**RCC1 Regulator of chromosome condensation 1 in Macaca fascicularis**

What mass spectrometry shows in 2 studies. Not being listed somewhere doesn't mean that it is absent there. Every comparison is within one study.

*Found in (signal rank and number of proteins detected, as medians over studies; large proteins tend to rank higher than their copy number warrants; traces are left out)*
- liver — #1400 of 4300 (1 study)
- spinal cord — #3500 of 5200 (1 study)
- cerebral cortex — #3600 of 5300 (1 study)